Os02g0169900 (Inositol-1-monophosphatase) in Oryza sativa

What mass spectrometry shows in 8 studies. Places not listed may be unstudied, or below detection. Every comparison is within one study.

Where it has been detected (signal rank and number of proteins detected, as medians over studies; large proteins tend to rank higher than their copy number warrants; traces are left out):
leaf [#900 of 6800 (6 studies, 280 to 1800)]
shoot [#940 of 4300 (1 study)]
shoot (Oryza sativa with Rhizoctonia solani) [#940 of 4300 (1 study)]
leaf (Oryza sativa with Schizotetranychus oryzae) [#330 of 510 (1 study)]
seedling [#1100 of 4200 (1 study)]
seed [#2800 of 6000 (1 study)]

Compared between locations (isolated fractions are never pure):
seed vs leaf, in Oryza sativa: 2-fold lower (n=3)